Equus caballus Cytochrome b5 type B (CYB5B) [ENSECAP00000000168]

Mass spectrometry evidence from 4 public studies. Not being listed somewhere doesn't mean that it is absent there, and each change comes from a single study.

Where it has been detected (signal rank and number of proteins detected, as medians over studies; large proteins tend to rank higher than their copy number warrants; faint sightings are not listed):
- left ventricle | rank 1000 of 4500 (1 study)
- right atrium | rank 1200 of 4800 (1 study)
- right ventricle | rank 1200 of 4600 (1 study)
- common digital extensor tendon | rank 1200 of 3800 (1 study)
- left atrium | rank 1200 of 3500 (2 studies)
- deep digital flexor tendon | rank 1300 of 3900 (1 study)
- superficial digital flexor tendon | rank 1600 of 4600 (1 study)
- myofibroblasts | rank 2000 of 3200 (1 study)